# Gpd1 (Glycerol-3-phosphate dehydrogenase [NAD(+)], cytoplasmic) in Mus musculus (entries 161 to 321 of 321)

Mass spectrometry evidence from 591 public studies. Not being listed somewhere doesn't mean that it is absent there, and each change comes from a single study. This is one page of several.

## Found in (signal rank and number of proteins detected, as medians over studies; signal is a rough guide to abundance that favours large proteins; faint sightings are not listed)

colon (Mus musculus with Citrobacter rodentium) | #1800 of 4700 (1 study)
colon epithelium (Mus musculus with Citrobacter rodentium) | #2100 of 6300 (1 study)
liver-recruited macrophages | #1800 of 4600 (1 study)
cortical cultures | #1800 of 4200 (1 study)
forearm bone | #2300 of 6400 (1 study)
calvaria | #2000 of 4600 (1 study)
preosteoclasts | #2200 of 5600 (1 study)
cultured microglia | #2600 of 7000 (1 study)
cultured hippocampal neurons | #2300 of 4400 (1 study)
round spermatids | #2900 of 5200 (1 study)
nucleus pulposus | #2700 of 4300 (1 study)
fetal liver HSPCs | #2500 of 3800 (1 study)
mIMCD3 cells | #3200 of 5500 (1 study)
spinal cord macrophages | #4200 of 8400 (1 study)
cortical neurons | #4100 of 7000 (2 studies, 2900 to 5200)
MIN6 cells | #4500 of 8300 (1 study)
small cell lung cancer cells | #4000 of 5700 (1 study)
embryonic fibroblasts | #4800 of 7700 (3 studies, 2500 to 5200)

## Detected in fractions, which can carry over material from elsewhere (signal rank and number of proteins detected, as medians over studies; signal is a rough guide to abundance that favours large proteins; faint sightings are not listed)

gastrocnemius muscle, soluble fraction | #40 of 4300 (1 study)
gonadal white adipocytes, culture medium | #55 of 6900 (1 study)
skeletal muscle, soluble fraction | #63 of 3100 (1 study)
skeletal muscle, cytosol | #51 of 1500 (1 study)
liver, extracellular matrix | #88 of 2800 (1 study)
kidney, nuclear extract | #160 of 7200 (1 study)
liver, post-nuclear supernatant | #130 of 3800 (1 study)
liver, cytoplasm | #200 of 6600 (1 study)
liver, nuclear extract | #210 of 6500 (1 study)
hippocampus, cytosol | #310 of 7800 (1 study)
liver, membranes | #210 of 3500 (1 study)
primary hepatocytes, culture medium | #220 of 2900 (1 study)
brain and spinal cord, myelin | #270 of 4400 (1 study)
intestinal organoids, mitochondria | #230 of 2700 (1 study)
brain, synaptic vesicles | #280 of 3100 (1 study)
heart left ventricle, soluble fraction | #320 of 3800 (1 study)
liver, extracellular vesicles | #190 of 1400 (1 study)
cerebral cortex, synaptoneurosomes | #390 of 5500 (2 studies, 150 to 640)
skeletal muscle, myofibrillar fraction | #180 of 1100 (1 study)
blood serum, HDL | #140 of 610 (1 study)
liver, mitochondria | #240 of 1800 (8 studies, middle half 180 to 320)
brown adipose tissue, mitochondria | #200 of 1200 (5 studies, 48 to 240)
primary hepatocytes, insoluble fraction | #270 of 2200 (1 study)
cerebral cortex, cytosol | #530 of 8200 (1 study)
spinal cord, insoluble fraction | #370 of 3800 (1 study)
hepatocytes, culture medium | #230 of 1400 (1 study)
lung, extracellular vesicles | #390 of 3600 (1 study)
small intestine, extracellular vesicles | #210 of 900 (1 study)
brain, extracellular vesicles | #250 of 1200 (4 studies, 8 to 540)
brown adipocytes, mitochondria | #430 of 3200 (1 study)
cerebellum, synaptic membranes | #420 of 3000 (1 study)
lung, nuclear extract | #680 of 7400 (1 study)
cerebral cortex, synaptosomes | #650 of 6400 (2 studies, 630 to 670)
striatum, synaptosomes | #720 of 7800 (1 study)
skeletal muscle, insoluble fraction | #350 of 1800 (1 study)
hippocampus, P2 membrane fraction | #450 of 2900 (1 study)
brain, synaptoneurosomes | #590 of 4300 (1 study)
hippocampus, synaptosomes | #650 of 4900 (4 studies, 540 to 910)
testis, 80S ribosomes | #350 of 1400 (1 study)
adipocytes, extracellular vesicles | #410 of 1800 (1 study)
heart, membranes | #650 of 3800 (2 studies, 520 to 790)
hippocampus, soluble fraction | #410 of 1500 (1 study)
kidney, extracted fraction | #530 of 2300 (1 study)
brain, mitochondria | #590 of 2700 (2 studies, 540 to 640)
frontal cortex, synaptosomes | #640 of 2800 (1 study)
brain microvessels, microvascular fragments | #1200 of 9100 (1 study)
synaptosomes | #760 of 3000 (1 study)
brain endothelial cells, extracellular vesicles | #1000 of 4900 (1 study)
bone marrow neutrophils, neutrophil extracellular traps | #1000 of 4600 (1 study)
brain, membranes | #890 of 3400 (3 studies, 170 to 1000)
inferior colliculus, synaptosome-enriched P2 fraction | #1100 of 4700 (1 study)

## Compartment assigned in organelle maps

cytoplasm | liver

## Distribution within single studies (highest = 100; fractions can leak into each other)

podocytes 100, mesangial cells 7, glomerular endothelial cells 5
skeletal muscle 100, liver 71, kidney 62, cerebellum 58, down to lung 33
liver 100, kidney 75, brain 32
kidney 100, lung 4, spleen 2
tendon 100, skeletal muscle 76, muscle-tendon junction 44
microglia 100, cultured microglia 25, BV-2 cells 1
cerebellum 100, hippocampus 65, cerebral cortex 34
liver 100, kidney 97, brain 50
skeletal muscle 100, subcutaneous white adipose tissue 91, gonadal adipose tissue 88, kidney 19, down to large intestine 2
dorsal spinal cord 100, sciatic nerve 83, dorsal root ganglion 31, paw skin 16
fractions of neural stem cells: cytosol 100, whole 66, nucleus 24
cerebellum 100, tectum 42, striatum 39, hippocampus 39, down to olfactory bulb 28

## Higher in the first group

adipocyte-derived extracellular vesicles from epididymal white adipose tissue of male C57BL/6J mice, isolated by ultracentrifugation; obese vs lean mice, ultracentrifugation-isolated AdEVs: 2.6x (n=4)
adipocyte-derived extracellular vesicles from epididymal white adipose tissue of male C57BL/6J mice, isolated by size-exclusion chromatography; obese vs lean mice, SEC-isolated AdEVs: 1.8x (n=4)
aorta segments of adult male Apoe-/- mice; angiotensin II infusion vs saline: 1.5x (n=48)
aorta segments of adult male Ldlr-/- mice; angiotensin II infusion vs saline: 1.6x (n=48)
blood plasma of haptoglobin-knockout mice; 5 days after Trypanosoma brucei brucei infection vs before infection, in haptoglobin-knockout mice: quantified only in Hp-/-, infected (n=4)
brain of C57BL/6J mice; 4 weeks vs 1 week of age: 14x (n=9)
crude mitochondrial fraction from brown adipose tissue of adult mice; cold (6 °C) for 3 days vs thermoneutrality (30 °C): 1.7x (n=3)
crude mitochondrial fraction from brown adipose tissue of adult mice; cold (6 °C) for 7 days vs thermoneutrality (30 °C): 2.7x (n=3)
cerebellar synaptosomes of postnatal day 14 mice; Cstb knockout vs wild type: 2x (n=5)
astrocytes cultured from postnatal cerebral cortex of C57BL/6J mice; EGF + bFGF vs bFGF alone (10-day culture): 1.9x (n=4)
heart tissue of mice; heterozygous Chchd10 mutant knock-in vs wild type: 1.6x (n=4)
heart of young mice; cardiac-specific Cox10 knockout vs wild type: 2.3x (n=5)
mini-gut organoids grown from mouse Lgr5+ intestinal stem cells in Matrigel; differentiated enterocyte-like state (Wnt inhibition with IWP-2) vs crypt-like state (Wnt stimulation with CHIR99021): 6.9x (n=3)
mini-gut organoids grown in Matrigel from mouse Lgr5+ intestinal stem cells; differentiated (Wnt inhibition, IWP-2) vs crypt-like (Wnt stimulation, CHIR99021): 6.9x (n=3)
kidney of C57BL/6J mice; 4 weeks vs 1 week of age: 2.7x (n=10)
liver of female Lal-/- (lysosomal acid lipase-deficient) mice; lanifibranor (30 mg/kg, 21 days) vs vehicle: 1.9x (n=4)
small extracellular vesicles secreted by mouse MIN6 beta cells; EVs from cytokine-treated cells vs EVs from untreated cells: quantified only in cytokine EVs (n=3)
primary hepatocytes isolated from liver of adult male C57BL/6NTac mice and 2D-cultured vs liver of adult male C57BL/6NTac mice; 24 h 2D culture of primary hepatocytes vs whole liver: 2.5x (n=8)
sorted male germ cells from mouse testis; round spermatids vs late diplotene spermatocytes: quantified only in Round spermatids (n=3)
small intestinal crypts of young mice; dietary restriction vs ad libitum feeding: 1.6x (n=4)
sorted male germ cells from mouse testis; early diplotene vs late pachytene spermatocytes: 2.2x (n=3)
spinal cord of mice; spinal cord injury (7 days) vs sham: 4x (n=3)
spleen of C57BL/6J mice; 4 weeks vs 1 week of age: 2.1x (n=10)
subcutaneous white adipose tissue of male C57BL/6J mice; cold (5 °C) vs thermoneutral (30 °C), 3 weeks: 3.9x (n=5)
testis of six-week-old male C57 mice; NHWD870 (4 mg/kg, 3 weeks) vs untreated: 1.4x (n=3)
white adipose tissue of mice; 5% protein vs 20% protein diet, both high-carbohydrate, wild type: 3x (n=4)

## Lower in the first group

3T3-L1 adipocytes differentiated in culture; Lactobacillus reuteri lysate vs untreated, day 8 of differentiation: 4.3x (n=4)
membrane fraction of bone marrow cells from INR leukemic mice co-cultured with bone marrow endothelial cells; Compound 27 Elovl1 inhibitor (7 days) vs vehicle: 2.5x (n=3)
interscapular brown adipose tissue of mice; high-fat diet vs normal chow diet: 1.6x (n=4)
C2C12 mouse myotubes; T-cadherin siRNA vs control siRNA: 1.6x (n=4)
cochleae of male BALB/c mice vs cochleae of adult male BALB/c mice; neonatal vs normal-hearing adult: quantified only in Normal adult (n=3)
EpCAM+ colonic epithelial cells sorted from distal colon of C57BL/6 mice; C. rodentium-attached vs non-attached cells, wild-type infection at 6 dpi: 1.3x (n=3)
EpCAM+ colonic epithelial cells sorted from distal colon of C57BL/6 mice; C. rodentium-attached vs non-attached cells, CRM12 infection at 6 dpi: 1.3x (n=3)
epididymal visceral white adipose tissue of mice; 8 weeks high-fat diet vs 8 weeks regular chow: 3.5x (n=5)
epididymal visceral white adipose tissue of mice; 4 weeks high-fat diet then 4 weeks chow vs 8 weeks regular chow: 3x (n=5)
gastrocnemius muscle of adult male mice; COX10 knockout vs wild type: 2.5x (n=3)
medium conditioned for 24 h by gonadal white adipose tissue adipocytes from high-fat-diet-fed mice; medium from Atg7 knockout adipocytes vs medium from wild type adipocytes, both on high-fat diet: 4.3x (n=4)
intestinal epithelial cells isolated from the colon of mice; wild-type Citrobacter rodentium infection vs uninfected: 1.8x (n=2)
kidney of adult mice; unilateral ureteral obstruction vs sham operation: 7.6x (n=5)
mitochondria isolated from liver of adult C3H/HeJ mice; DEN-induced tumor vs saline-treated liver: 2x (n=8)
liver of C57BL/6N-background mice; Apc/Smad4 intestinal cancer cachexia vs wild-type littermates, males: 1.4x (n=2)
liver of male C57BL/6 mice; CCl4 vs olive oil control: 1.3x (n=3)
liver of LAP-tTA/tetO-MYC mice; MYC-driven hepatocellular carcinoma (MYC on) vs normal liver (MYC off): 1.8x (n=9)
livers of adult female mice after 24 h fasting; hepatocyte Tsc1 knockout vs wild type: 1.7x (n=4)
liver of mice; liver-specific Lonp1 knockout vs wild type: 2.1x (n=3)
lung of adult male C57BL/6 mice; LPS plus insulin vs saline control: quantified only in control (n=3)
CD11b-positive microglia isolated from cerebrum of mice; APP NL-G-F knock-in vs wild type, 12 months old: 1.8x (n=3)
proximal colon of mice; treated vs untreated: 1.5x (n=8)
right ventricle of mice; Pkp2 conditional knockout vs control: 1.4x (n=5)
soleus muscle of adult male C57BL/6J mice; hypergravity (3 g) vs normal gravity (1 g): 2.3x (n=5)
sorted male germ cells from mouse testis; zygotene vs leptotene spermatocytes: 1.9x (n=3)
striatum of mice; R6/2 vs non-carrier, both with astrocyte-targeted ZFP: 2.7x (n=3)
testis of 11-month-old male mice; human aromatase overexpression (AROM+) vs wild type: 1.5x (n=3)

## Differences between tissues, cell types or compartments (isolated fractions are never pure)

Mus musculus; abscess interface vs cortex, 10 days post infection: quantified only in Cortex 10 dpi (n=2)
Mus musculus; isolated brain endothelial cells vs full brain tissue: 11x lower (n=4)
Mus musculus synaptic membranes; cerebellum vs hippocampus, males: 3.2x higher (n=4)
Mus musculus; cerebellum vs frontal cortex: 2.8x higher (n=8)
Mus musculus; GFP-positive interneurons vs GFP-negative cells, both from sham mice: 2.4x higher (n=6)
Mus musculus; dentate gyrus granule cells vs CA pyramidal cells: 1.8x higher (n=2)
Mus musculus; dorsal spinal cord vs dorsal root ganglia: 3.2x higher (n=6)
Mus musculus; heart vs skeletal muscle: 2.4x lower (n=4)
Mus musculus; kidney vs brain: 2.3x higher (n=2)
Mus musculus; kidney vs brain: 1.9x higher (n=2)
Mus musculus; abscess vs cortex, 4 days post infection: 4.6x lower (n=3)
Mus musculus; abscess vs cortex, 10 days post infection: quantified only in Cortex 10 dpi (n=2)
heart tissue of mice; left atrium vs left ventricle: 2.5x lower (n=3)
Mus musculus; Lgr5-high cells vs Lgr5-low cells: 1.8x lower (n=12)
hepatocytes sorted by CD73 and E-cadherin from mouse liver; lobule layer 8 vs lobule layer 1: 1.5x lower (n=5)
Mus musculus; liver vs brain: 3.2x higher (n=2)
Mus musculus; liver vs brain: 2x higher (n=2)
Mus musculus; lung vs kidney: 27x lower (n=3)
Mus musculus nuclear extract; lung vs liver, ZT7: 8x lower (n=3)
Mus musculus nuclear extract; lung vs liver, ZT10: 13x lower (n=3)
mouse neural stem cells; nucleus vs whole cell input: 2.7x lower (n=4)
mouse neural stem cells; nucleus vs cytosol: 4.2x lower (n=4)
Mus musculus; podocytes vs endothelial cells: 18x higher (n=5)
Mus musculus; telencephalon vs cerebellum: 1.4x lower (n=4)

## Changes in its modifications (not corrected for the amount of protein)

S283 phosphorylation (P13707): mouse 3T3-L1 adipocytes differentiated in culture; dexamethasone vs untreated, both insulin-stimulated: 2.2x lower (n=4)
S283 phosphorylation (P13707): mouse 3T3-L1 adipocytes differentiated in culture; dexamethasone vs untreated, both unstimulated: 2.5x lower (n=4)